# Oryza sativa NPP1 – Purple acid phosphatase

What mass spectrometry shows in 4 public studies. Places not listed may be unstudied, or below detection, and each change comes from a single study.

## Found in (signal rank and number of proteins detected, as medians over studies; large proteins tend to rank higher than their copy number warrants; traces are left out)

seedling; rank 1400 of 4200 (1 study)
shoot (Oryza sativa with Rhizoctonia solani); rank 1700 of 4300 (1 study)
shoot; rank 1800 of 4300 (1 study)
leaf; rank 3800 of 8200 (2 studies, 320 to 7200)